== ddiA deletion versus wild-type Myxococcus xanthus without DNA damage: whole-cell proteome ==

DdiA is an XRE-family transcriptional regulator in Myxococcus xanthus. Its gene is switched on in a small subpopulation of unstressed cells and across the whole population after DNA damage. An in-frame ddiA deletion mutant and wild type were grown exponentially in suspension culture without any genotoxic agent and their proteomes compared.

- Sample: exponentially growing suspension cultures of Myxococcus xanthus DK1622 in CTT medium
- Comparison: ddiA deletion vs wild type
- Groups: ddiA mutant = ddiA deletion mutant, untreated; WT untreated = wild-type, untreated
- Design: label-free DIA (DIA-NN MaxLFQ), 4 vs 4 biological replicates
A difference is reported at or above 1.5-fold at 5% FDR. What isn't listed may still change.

Of 4580 proteins compared, 154 were higher and 94 lower in “ddiA mutant” than in “WT untreated”.

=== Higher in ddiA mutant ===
Kinetoplast-associated protein (MXAN_2297): 16x, 4/4 agree, q=8e-11; Uncharacterized protein (MXAN_4101): 4.7x, 4/4 agree, q=2e-07; Putative lipoprotein (MXAN_4844): 4.2x, 4/4 agree, q=0.0005; Uncharacterized protein (MXAN_2812): 3.6x, 4/4 agree, q=7e-07; Oxidase, FAD binding (MXAN_1676): 3.5x, 4/4 agree, q=1e-06; NAD dependent epimerase/dehydratase family protein (MXAN_1674): 3.4x, 4/4 agree, q=9e-07; Uncharacterized protein (MXAN_2944): 2.8x, 4/4 agree, q=0.006; Uncharacterized protein (MXAN_5973): 2.7x, 4/4 agree, q=4e-06; Phospholipid/glycerol acyltransferase domain-containing protein (MXAN_1675): 2.7x, 4/4 agree, q=3e-06; Cytochrome c domain-containing protein (MXAN_0363): 2.7x, 4/4 agree, q=8e-05; Uncharacterized protein (MXAN_2434): 2.5x, 4/4 agree, q=1e-05; Uncharacterized protein (MXAN_5626): 2.5x, 4/4 agree, q=1e-05; GAF domain-containing protein (MXAN_3134): 2.5x, 4/4 agree, q=2e-06; Tetratricopeptide repeat protein (MXAN_5657): 2.3x, 4/4 agree, q=4e-06; Conserved domain protein (MXAN_3408): 2.3x, 4/4 agree, q=1e-05; Flagellar hook-length control protein-like C-terminal domain-containing protein (MXAN_2444): 2.3x, 4/4 agree, q=1e-06; Uncharacterized protein (MXAN_1410): 2.2x, 4/4 agree, q=2e-05; STAS/SEC14 domain-containing protein (MXAN_7297): 2.2x, 4/4 agree, q=8e-07; Putative serine/threonine protein kinase (MXAN_5976): 2.2x, 4/4 agree, q=4e-06; Cytidylate kinase (cmk): 2.2x, 4/4 agree, q=1e-06; GTP cyclohydrolase-2 (ribA): 2.2x, 4/4 agree, q=1e-05; Type III secretion apparatus protein, YscI/HrpB family (MXAN_2438): 2.2x, 4/4 agree, q=9e-07; Uridine kinase (udk): 2.2x, 4/4 agree, q=5e-06; Putative septation protein SpoVG (spoVG): 2.2x, 4/4 agree, q=7e-05; Uncharacterized protein (MXAN_5521): 2.1x, 4/4 agree, q=0.001; Putative lipoprotein (MXAN_5297): 2.1x, 4/4 agree, q=4e-05; Response regulator (MXAN_1279): 2x, 4/4 agree, q=0.0007.
STAS domain-containing protein (MXAN_3362): 2x, 4/4 agree, q=0.008; Putative lipoprotein (MXAN_3504): 2x, 4/4 agree, q=0.0002; DUF2381 family protein (MXAN_7268): 2x, 4/4 agree, q=0.009; Putative lipoprotein (MXAN_4523): 2x, 4/4 agree, q=0.0004; Putative transposase (MXAN_2105): 1.9x, 4/4 agree, q=0.003; Uncharacterized protein (MXAN_6302): 1.9x, 4/4 agree, q=9e-05; Peptidase C39 domain-containing protein (MXAN_0115): 1.9x, 4/4 agree, q=2e-05; DNA-binding protein (MXAN_5872): 1.9x, 4/4 agree, q=0.002; Uncharacterized protein (MXAN_5727): 1.9x, 4/4 agree, q=0.0001; DUF2378 family protein (MXAN_7253): 1.9x, 4/4 agree, q=0.007; Oxidoreductase, short chain dehydrogenase/reductase family (MXAN_0817): 1.9x, 4/4 agree, q=4e-06; SCP domain-containing protein (MXAN_5965): 1.9x, 4/4 agree, q=0.0007; Putative general stress protein GsiB (MXAN_3850): 1.9x, 4/4 agree, q=0.005; Lipoprotein (MXAN_3175): 1.8x, 4/4 agree, q=0.02; Oxidoreductase, short chain dehydrogenase/reductase family (MXAN_3746): 1.8x, 4/4 agree, q=9e-06; Mevalonate kinase (mvk): 1.8x, 4/4 agree, q=3e-05; Protein RecA (recA): 1.8x, 4/4 agree, q=1e-05; C4-type zinc finger domain protein, DksA/TraR family (MXAN_5718): 1.8x, 4/4 agree, q=0.0002; Putative alanine dehydrogenase (MXAN_7463): 1.8x, 4/4 agree, q=3e-07; DUF1015 domain-containing protein (MXAN_4133): 1.8x, 4/4 agree, q=0.0001; Putative NADH dehydrogenase/NAD(P)H nitroreductase MXAN_7067 (MXAN_7067): 1.8x, 4/4 agree, q=0.002; DnaJ domain protein (MXAN_2745): 1.8x, 4/4 agree, q=0.004; Conserved domain protein (MXAN_2761): 1.8x, 4/4 agree, q=7e-05; Cold-shock protein CspE (cspE): 1.8x, 4/4 agree, q=0.0001; Uncharacterized protein (MXAN_4284): 1.8x, 4/4 agree, q=0.04; Large Ala/Glu-rich protein (MXAN_3198): 1.8x, 4/4 agree, q=0.0002; Putative lipoprotein (MXAN_1117): 1.8x, 4/4 agree, q=0.0001.
Response regulator (MXAN_6296): 1.7x, 4/4 agree, q=0.003; Ankyrin repeat protein (MXAN_0285): 1.7x, 4/4 agree, q=3e-05; Conserved domain protein (MXAN_2601): 1.7x, 4/4 agree, q=0.0001; Alkylphosphonate utilization operon protein PhnA (MXAN_6155): 1.7x, 4/4 agree, q=0.0005; Serine/threonine protein kinase Pkn5 (pkn5): 1.7x, 4/4 agree, q=0.0005; Uncharacterized protein (MXAN_0890): 1.7x, 4/4 agree, q=0.002; Uncharacterized protein (MXAN_4871): 1.7x, 4/4 agree, q=3e-06; Response regulator (MXAN_0524): 1.7x, 4/4 agree, q=0.02; Uncharacterized protein (MXAN_6023): 1.7x, 4/4 agree, q=2e-05; Uncharacterized protein (MXAN_5288): 1.7x, 4/4 agree, q=1e-05; Uncharacterized protein (MXAN_2100): 1.7x, 4/4 agree, q=0.003; ATP-dependent DNA helicase, RecQ family (MXAN_1950): 1.7x, 4/4 agree, q=0.002; DNA methylase adenine-specific domain-containing protein (MXAN_5861): 1.7x, 4/4 agree, q=0.004; Cytochrome P450 family protein (MXAN_7298): 1.7x, 4/4 agree, q=0.0006; Uncharacterized protein (MXAN_4033): 1.7x, 4/4 agree, q=0.0002; UPF0178 protein MXAN_5526 (MXAN_5526): 1.7x, 4/4 agree, q=2e-05; Cyclic nucleotide-binding domain protein (MXAN_3837): 1.7x, 4/4 agree, q=3e-05; Uncharacterized protein (MXAN_2838): 1.7x, 4/4 agree, q=0.004; DUF2795 domain-containing protein (MXAN_1964): 1.7x, 4/4 agree, q=0.0004; DUF2058 family protein (MXAN_1417): 1.7x, 4/4 agree, q=5e-05; Uncharacterized protein (MXAN_5749): 1.7x, 4/4 agree, q=4e-05; Putative chemotaxis protein methyltransferase CheR (MXAN_6948): 1.7x, 4/4 agree, q=0.001; Methylated-DNA-[protein]-cysteine S-methyltransferase family protein (MXAN_5205): 1.7x, 4/4 agree, q=0.0005; Putative lipoprotein (MXAN_1231): 1.7x, 4/4 agree, q=0.03; Uncharacterized protein (MXAN_3383): 1.7x, 4/4 agree, q=0.0005; GST N-terminal domain-containing protein (MXAN_6790): 1.7x, 4/4 agree, q=4e-05; Bacterial transcriptional activator domain-containing protein (MXAN_3497): 1.7x, 4/4 agree, q=0.0002.
Oxidoreductase, short-chain dehydrogenase/reductase family (MXAN_0078): 1.7x, 4/4 agree, q=3e-05; RibD domain protein (MXAN_1801): 1.7x, 4/4 agree, q=4e-05; Type II/IV secretion system ATPase, TadA family (MXAN_0759): 1.7x, 4/4 agree, q=2e-05; Wire protein (MXAN_0634): 1.6x, 4/4 agree, q=0.0002; Methyltransferase (MXAN_0682): 1.6x, 4/4 agree, q=0.004; PilZ domain-containing protein (MXAN_0833): 1.6x, 4/4 agree, q=6e-06; Uncharacterized protein (MXAN_0743): 1.6x, 4/4 agree, q=0.002; Uncharacterized protein (MXAN_6152): 1.6x, 4/4 agree, q=2e-05; Putative lipoprotein (MXAN_5450): 1.6x, 4/4 agree, q=0.001; Translation initiation factor IF-1 (infA): 1.6x, 4/4 agree, q=2e-05; Uncharacterized protein (MXAN_6649): 1.6x, 4/4 agree, q=5e-05; Putative radical SAM domain protein (MXAN_2901): 1.6x, 2/2 agree, q=0.03; Acetyl-coenzyme A carboxylase carboxyl transferase subunit alpha (accA): 1.6x, 4/4 agree, q=2e-06; DUF2293 domain-containing protein (MXAN_0664): 1.6x, 4/4 agree, q=0.001; Conserved domain protein (MXAN_1380): 1.6x, 4/4 agree, q=0.0003; Chromosome-partitioning protein ParB (parB): 1.6x, 4/4 agree, q=6e-05; AAA+ ATPase domain-containing protein (MXAN_4873): 1.6x, 4/4 agree, q=5e-05; CsgA protein (csgA): 1.6x, 4/4 agree, q=0.0002; Pseudouridine synthase (MXAN_3352): 1.6x, 4/4 agree, q=0.0004; DUF2934 domain-containing protein (MXAN_1975): 1.6x, 4/4 agree, q=0.003; tRNA-specific 2-thiouridylase MnmA (mnmA): 1.6x, 4/4 agree, q=5e-05; Periplasmic heavy metal sensor (MXAN_5311): 1.6x, 4/4 agree, q=0.001; Translation initiation factor IF-3 (infC): 1.6x, 4/4 agree, q=2e-05; Uncharacterized protein (MXAN_0371): 1.6x, 4/4 agree, q=3e-05; Cold-shock protein CspB (cspB): 1.6x, 4/4 agree, q=1e-05; General secretion protein E N-terminal domain protein (MXAN_6863): 1.6x, 4/4 agree, q=1e-05; Protein GrpE (grpE): 1.6x, 4/4 agree, q=0.0001.
Methyltransferase domain-containing protein (MXAN_1348): 1.6x, 4/4 agree, q=0.0001; Putative zinc-finger domain-containing protein (MXAN_4661): 1.6x, 4/4 agree, q=0.0001; TIGR02265 family protein (MXAN_1445): 1.6x, 4/4 agree, q=0.001; Tetratricopeptide repeat protein (MXAN_4015): 1.6x, 4/4 agree, q=2e-05; DUF1521 domain-containing protein (MXAN_2458): 1.6x, 4/4 agree, q=4e-05; ABC transporter, ATP-binding protein (MXAN_3339): 1.6x, 4/4 agree, q=6e-06; Acetyltransferase, GNAT family (MXAN_0112): 1.6x, 4/4 agree, q=1e-05; Putative serine/threonine protein kinase (MXAN_0960): 1.6x, 4/4 agree, q=0.002; Methyl-accepting chemotaxis protein (MXAN_0227): 1.6x, 4/4 agree, q=0.01; Putative lipoprotein (MXAN_2950): 1.6x, 4/4 agree, q=0.04; PNPLA domain-containing protein (MXAN_3565): 1.6x, 4/4 agree, q=6e-05; DNA-binding response regulator, Fis family (MXAN_6980): 1.6x, 4/4 agree, q=0.0003; Replicative DNA helicase (dnaB): 1.6x, 4/4 agree, q=2e-05; NADP oxidoreductase, coenzyme F420-dependent (MXAN_2180): 1.6x, 4/4 agree, q=7e-05; Uncharacterized protein (MXAN_2440): 1.5x, 4/4 agree, q=4e-05; Transcription termination/antitermination protein NusG (nusG): 1.5x, 4/4 agree, q=2e-05; Uncharacterized protein (MXAN_5324): 1.5x, 4/4 agree, q=0.0001; Sui1 family protein (MXAN_6338): 1.5x, 4/4 agree, q=0.001; Ribosome hibernation promoting factor (MXAN_4815): 1.5x, 4/4 agree, q=0.002; ParB-like N-terminal domain-containing protein (MXAN_2517): 1.5x, 4/4 agree, q=0.0006; Nucleoid-associated protein MXAN_1931 (MXAN_1931): 1.5x, 4/4 agree, q=0.01; Uncharacterized protein (MXAN_4833): 1.5x, 4/4 agree, q=0.001; Uncharacterized protein (MXAN_2433): 1.5x, 4/4 agree, q=7e-05; Tetratricopeptide repeat protein (MXAN_4590): 1.5x, 4/4 agree, q=0.0001; Uncharacterized protein (MXAN_0875): 1.5x, 4/4 agree, q=0.009; Phasin family protein (MXAN_3079): 1.5x, 4/4 agree, q=0.0003; JmjC domain-containing protein (MXAN_4604): 1.5x, 4/4 agree, q=0.001.
Ser/Thr protein phosphatase family protein (MXAN_2613): 1.5x, 4/4 agree, q=0.0004; Bacteriocin-protection protein (MXAN_5307): 1.5x, 4/4 agree, q=0.002; STAS domain-containing protein (MXAN_0670): 1.5x, 4/4 agree, q=0.002; Uncharacterized protein (MXAN_5242): 1.5x, 4/4 agree, q=0.003; Penicillin-binding protein transpeptidase domain protein (MXAN_3210): 1.5x, 4/4 agree, q=0.002; Serine/threonine protein kinase (MXAN_0930): 1.5x, 4/4 agree, q=4e-05; Transcription regulator TrmB N-terminal domain-containing protein (MXAN_6281): 1.5x, 4/4 agree, q=0.03; DUF2378 family protein (MXAN_6022): 1.5x, 4/4 agree, q=0.0003; DNA-binding response regulator, Fis family (MXAN_6224): 1.5x, 4/4 agree, q=5e-06; Methyltransferase family protein (MXAN_5369): 1.5x, 4/4 agree, q=0.0001; DNA-binding response regulator, LuxR family (MXAN_4072): 1.5x, 4/4 agree, q=0.0003; Large ribosomal subunit protein bL31 (rpmE): 1.5x, 4/4 agree, q=1e-05; Uncharacterized protein (MXAN_0488): 1.5x, 4/4 agree, q=0.006; Cytochrome P450 family protein (MXAN_0683): 1.5x, 4/4 agree, q=0.0003; Signal recognition particle protein (ffh): 1.5x, 4/4 agree, q=1e-05; Uncharacterized protein (MXAN_4553): 1.5x, 4/4 agree, q=3e-05; Uncharacterized protein (MXAN_0742): 1.5x, 4/4 agree, q=4e-05; Sigma-54 dependent transcriptional regulator, Fis family (MXAN_3333): 1.5x, 4/4 agree, q=2e-05; Saccharopine dehydrogenase NADP binding domain-containing protein (MXAN_4435): 1.5x, 4/4 agree, q=1e-05.

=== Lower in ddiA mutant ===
DNA-binding protein (MXAN_4481): 19x, 2/2 agree, q=3e-06; Putative serine/threonine protein kinase (MXAN_4479): 15x, 4/4 agree, q=2e-07; Serine/threonine protein kinase (MXAN_7370): 14x, 3/3 agree, q=4e-05; Putative serine/threonine protein kinase (MXAN_7371): 10x, 4/4 agree, q=3e-07; Serine/threonine kinase family protein (MXAN_4371): 6x, 4/4 agree, q=1e-06; DUF2381 family protein (MXAN_4374): 5.2x, 4/4 agree, q=0.0001; Methyltransferase type 11 domain-containing protein (MXAN_4369): 4x, 4/4 agree, q=3e-07; SPFH domain/band 7 family domain protein (MXAN_0423): 3.8x, 3/3 agree, q=0.0009; Uncharacterized protein (MXAN_7389): 3.7x, 4/4 agree, q=3e-06; DUF2381 family protein (MXAN_4483): 3.6x, 4/4 agree, q=6e-06; SPFH/band 7 domain protein (MXAN_6542): 3.4x, 4/4 agree, q=8e-06; Uncharacterized protein (MXAN_0330): 3.3x, 2/2 agree, q=0.004; DNA-binding protein (MXAN_4372): 3.1x, 3/3 agree, q=0.001; Enoyl-CoA hydratase/isomerase family protein (MXAN_3939): 3x, 3/3 agree, q=0.02; TP-1001-like C-terminal domain-containing protein (MXAN_5455): 2.4x, 4/4 agree, q=8e-05; Putative membrane protein (MXAN_1621): 2.3x, 4/4 agree, q=0.001; Transcriptional regulator, TetR family (MXAN_6369): 2.3x, 4/4 agree, q=0.0001; Putative acyl carrier protein (MXAN_6392): 2.3x, 4/4 agree, q=0.003; DNA-binding protein (MXAN_4480): 2.2x, 4/4 agree, q=4e-07; Matrix-associated zinc metalloprotease FibA (fibA): 2.1x, 4/4 agree, q=0.009; Pirin family protein (MXAN_4357): 2.1x, 4/4 agree, q=1e-05; DNA-binding protein (MXAN_7467): 2x, 4/4 agree, q=1e-05; Invertase recombinase-like protein (MXAN_6270): 2x, 4/4 agree, q=3e-07.
NAD dependent epimerase/dehydratase family protein (MXAN_4370): 2x, 4/4 agree, q=4e-05; DUF3137 domain-containing protein (MXAN_7185): 2x, 4/4 agree, q=0.01; Serine/threonine protein kinase (MXAN_4373): 2x, 4/4 agree, q=6e-07; Peptidase, M27 (PrtB) family (MXAN_2221): 1.9x, 4/4 agree, q=0.001; TldD/PmbA family protein (MXAN_2690): 1.9x, 4/4 agree, q=2e-06; Acetolactate synthase (alsS): 1.9x, 4/4 agree, q=0.0002; Heat shock protein, HSP20 family (MXAN_1092): 1.9x, 4/4 agree, q=0.0001; Radical SAM domain protein (MXAN_3928): 1.8x, 3/3 agree, q=0.0003; Fatty acid desaturase family protein (MXAN_1742): 1.8x, 4/4 agree, q=0.0004; Uncharacterized protein (MXAN_6254): 1.8x, 4/4 agree, q=0.01; CRISPR-associated helicase Cas3 (cas3): 1.8x, 4/4 agree, q=0.003; Uncharacterized protein (MXAN_2406): 1.8x, 2/2 agree, q=0.003; Putative monooxygenase subunit (MXAN_3122): 1.8x, 4/4 agree, q=0.0002; Uncharacterized protein (MXAN_2887): 1.7x, 4/4 agree, q=0.002; Formyltransferase (MXAN_0837): 1.7x, 4/4 agree, q=0.03; Ornithine carbamoyltransferase (argF): 1.7x, 4/4 agree, q=0.003; Histidine kinase (MXAN_3419): 1.7x, 4/4 agree, q=0.006; PQQ enzyme repeat domain protein (MXAN_3729): 1.7x, 4/4 agree, q=0.002; Iron compound ABC transporter, periplasmic iron compound-binding protein (MXAN_6000): 1.7x, 4/4 agree, q=2e-05; Putative lipoprotein (MXAN_6674): 1.7x, 4/4 agree, q=0.01; Uncharacterized protein (MXAN_4311): 1.7x, 4/4 agree, q=0.0005; CBS/transporter associated domain protein (MXAN_4795): 1.7x, 4/4 agree, q=2e-06; Histidine kinase (cheA): 1.7x, 4/4 agree, q=0.002.
Methionine import ATP-binding protein MetN (metN): 1.6x, 4/4 agree, q=0.004; Uncharacterized protein TP-0789 domain-containing protein (MXAN_6404): 1.6x, 4/4 agree, q=0.008; Putative cytochrome c (MXAN_6078): 1.6x, 4/4 agree, q=0.0003; Putative pilus biogenesis operon protein (MXAN_0355): 1.6x, 4/4 agree, q=9e-05; ABC transporter, permease/ATP-binding protein (abcA): 1.6x, 3/3 agree, q=0.01; Phosphatidate cytidylyltransferase (MXAN_2556): 1.6x, 4/4 agree, q=0.01; Fatty acid desaturase family protein (MXAN_3495): 1.6x, 4/4 agree, q=0.0004; Peptidase, M48 family (MXAN_0637): 1.6x, 4/4 agree, q=0.001; Amine oxidase domain-containing protein (MXAN_1184): 1.6x, 4/4 agree, q=0.01; Hydrolase, alpha/beta fold family (MXAN_0201): 1.6x, 4/4 agree, q=0.04; Putative permease (MXAN_1695): 1.6x, 4/4 agree, q=5e-05; Polymerase/histidinol phosphatase N-terminal domain-containing protein (MXAN_2739): 1.6x, 4/4 agree, q=0.0002; Iron-sulfur cluster-binding protein, Rieske family (MXAN_7124): 1.6x, 4/4 agree, q=0.003; Lipoprotein (MXAN_0966): 1.6x, 4/4 agree, q=0.0001; Uncharacterized protein (MXAN_7212): 1.6x, 4/4 agree, q=1e-05; Putative membrane protein (MXAN_2275): 1.6x, 4/4 agree, q=0.02; Argininosuccinate synthase (argG): 1.6x, 4/4 agree, q=0.001; Uncharacterized protein (MXAN_2810): 1.6x, 4/4 agree, q=0.006; Peptidoglycan binding domain protein (MXAN_5457): 1.6x, 4/4 agree, q=0.02; Uncharacterized protein (MXAN_5488): 1.6x, 4/4 agree, q=0.0001; Elongation factor G 3 (fusA3): 1.6x, 4/4 agree, q=0.008; TonB-dependent receptor (MXAN_6911): 1.6x, 4/4 agree, q=0.04; Spermine/spermidine synthase family protein (MXAN_5122): 1.6x, 4/4 agree, q=1e-05.
Conserved domain protein (MXAN_0624): 1.6x, 4/4 agree, q=0.005; Ser/Thr protein phosphatase family protein (MXAN_0414): 1.6x, 4/4 agree, q=0.0006; N-acetyl-gamma-glutamyl-phosphate reductase (argC): 1.6x, 4/4 agree, q=0.002; Fatty acid desaturase family protein (MXAN_0317): 1.6x, 4/4 agree, q=0.0002; Polysaccharide biosynthesis protein (MXAN_7416): 1.6x, 4/4 agree, q=0.03; Peptidase, M20A family (MXAN_5106): 1.5x, 4/4 agree, q=0.007; Efflux transporter, HAE1 family, outer membrane efflux protein (MXAN_5030): 1.5x, 4/4 agree, q=1e-05; DnaJ domain protein (MXAN_3168): 1.5x, 4/4 agree, q=0.008; Pirin family protein (MXAN_2232): 1.5x, 4/4 agree, q=9e-05; Oxidoreductase, aldo/keto reductase family (MXAN_0303): 1.5x, 4/4 agree, q=2e-05; Efflux transporter, HAE1 family, MFP subunit (MXAN_5031): 1.5x, 4/4 agree, q=1e-05; Cytochrome d ubiquinol oxidase, subunit II (cydB): 1.5x, 4/4 agree, q=0.002; Lipoprotein (MXAN_6180): 1.5x, 4/4 agree, q=0.01; Cation-binding protein, hemerythrin HHE family (MXAN_0171): 1.5x, 4/4 agree, q=0.002; Putative serine/threonine protein kinase (MXAN_4482): 1.5x, 4/4 agree, q=0.0004; Imidazoleglycerol-phosphate dehydratase (hisB): 1.5x, 4/4 agree, q=0.003; F5/8 type C domain protein (MXAN_4914): 1.5x, 4/4 agree, q=0.006; Putative ABC transporter, permease protein (MXAN_4749): 1.5x, 4/4 agree, q=0.003; Adenylate/guanylate cyclase domain protein (MXAN_0639): 1.5x, 4/4 agree, q=0.01; Putative lipoprotein MlpB (MXAN_6175): 1.5x, 4/4 agree, q=0.0005; O-methyltransferase (MXAN_3569): 1.5x, 4/4 agree, q=4e-05; YceI-like family protein (MXAN_4543): 1.5x, 4/4 agree, q=0.0001; Activator of Hsp90 ATPase homologue 1/2-like C-terminal domain-containing protein (MXAN_4607): 1.5x, 4/4 agree, q=0.001.

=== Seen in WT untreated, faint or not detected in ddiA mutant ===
DNA-binding protein (MXAN_0633): 4/4 replicates; Triacylglycerol lipase (MXAN_0869): 4/4 replicates.

The largest decreases fall in clusters of neighbouring genes encoding serine/threonine kinases, DUF2381 proteins and DNA-binding proteins (MXAN_4369–4374, MXAN_4479–4483, MXAN_7370–7371), several of them more than tenfold lower. The comparison is between a single deletion strain and its parent, so differences arising elsewhere in the mutant's genome cannot be fully excluded.